**Uncharacterized protein (A0A1D5PJ54), Gallus gallus**

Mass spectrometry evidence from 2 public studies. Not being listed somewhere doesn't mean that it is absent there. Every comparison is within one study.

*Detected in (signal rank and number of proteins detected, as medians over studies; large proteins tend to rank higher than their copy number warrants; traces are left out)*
  DT40 cells  rank 380 of 6100 (1 study)
  chondrogenic micromass culture  rank 940 of 5900 (1 study)

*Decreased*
  chondrogenic micromass cultures from chicken embryonic limb bud chondroprogenitor cells | day 15 vs day 1 of chondrogenic culture | 28× (n=3)